Proteins co-purifying with His-tagged SecY from Escherichia coli membranes, without cross-linking

SecYEG is the main protein-conducting channel of the bacterial inner membrane, used for secretion and for inserting membrane proteins. Escherichia coli BL21 cells overexpressing SecYEG with a His tag on SecY were compared with cells overexpressing untagged SecYEG. Detergent-solubilised membranes from both were purified on a cobalt (TALON) resin, so proteins enriched with the tagged bait are candidate SecYEG partners.

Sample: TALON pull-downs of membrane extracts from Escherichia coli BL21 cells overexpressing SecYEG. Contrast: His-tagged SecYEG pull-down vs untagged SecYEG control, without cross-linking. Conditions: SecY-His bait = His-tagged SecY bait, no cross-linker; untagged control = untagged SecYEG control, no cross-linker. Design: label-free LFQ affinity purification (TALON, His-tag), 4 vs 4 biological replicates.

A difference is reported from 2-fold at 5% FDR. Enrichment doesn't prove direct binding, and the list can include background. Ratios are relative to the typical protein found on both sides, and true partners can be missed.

Of 504 proteins tested, 32 were enriched.

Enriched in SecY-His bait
Peptidoglycan-associated lipoprotein (pal): 78-fold, 2/2 agree; Protein-export membrane protein SecG (secG): 47-fold, 4/4 agree; Cell division protein DamX (damX): 40-fold, 3/3 agree; Putative Lon protease homolog (ycbZ): 33-fold, 2/2 agree; Chaperone protein DnaK (dnaK): 31-fold, 4/4 agree; Sec-independent protein translocase protein TatA (tatA): 26-fold, 2/2 agree; D-alanyl-D-alanine carboxypeptidase DacA (dacA): 25-fold, 2/2 agree; Protein translocase subunit SecY (secY): 22-fold, 4/4 agree; Chaperone protein DnaJ (dnaJ): 21-fold, 4/4 agree; Modulator of FtsH protease HflC (hflC): 19-fold, 4/4 agree; Protein translocase subunit SecD (secD): 18-fold, 3/3 agree; Uncharacterized protein YibN (yibN): 16-fold, 4/4 agree; D-amino acid dehydrogenase (dadA): 15-fold, 3/3 agree; Aerobic glycerol-3-phosphate dehydrogenase (glpD): 13-fold, 4/4 agree; Membrane protein insertase YidC (yidC): 13-fold, 3/3 agree; Protein translocase subunit SecA (secA): 9.8-fold, 4/4 agree; Aspartate carbamoyltransferase catalytic subunit (pyrB): 8.7-fold, 4/4 agree; ATP-dependent zinc metalloprotease FtsH (ftsH): 8.4-fold, 4/4 agree; Protein YdgA (ydgA): 7.3-fold, 3/3 agree; Universal stress protein UP12 (uspG): 6.8-fold, 3/3 agree; Phage shock protein B (pspB): 6.8-fold, 4/4 agree; Co-chaperone protein DjlA (djlA): 5.6-fold, 3/3 agree; ATP-dependent protease ATPase subunit HslU (hslU): 5.2-fold, 3/3 agree; D-methionine-binding lipoprotein MetQ (metQ): 4.4-fold, 4/4 agree; Aspartate carbamoyltransferase regulatory chain (pyrI): 4.2-fold, 4/4 agree; Chromosomal replication initiator protein DnaA (dnaA): 4-fold, 4/4 agree; Lysine-sensitive aspartokinase 3 (lysC): 3.9-fold, 4/4 agree; HTH-type transcriptional regulator IscR (iscR): 3.3-fold, 4/4 agree; NADH-quinone oxidoreductase subunit C/D (nuoC): 2.9-fold, 4/4 agree.
Phosphoethanolamine transferase EptC (eptC): 2.6-fold, 4/4 agree; 3-deoxy-D-manno-octulosonic acid transferase (waaA): 2.5-fold, 4/4 agree.

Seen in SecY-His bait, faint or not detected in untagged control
Protein Syd (syd): 4/4 replicates.

Beyond the bait SecY, the enriched set includes the channel subunit SecG, the motor ATPase SecA, the accessory translocon component SecD, the insertase YidC and the FtsH–HflC quality-control protease, all known translocon associates. The chaperones DnaK and DnaJ are also strongly enriched. Because SecYEG is overexpressed, some of these co-purifying proteins may reflect handling of the excess bait rather than native complexes.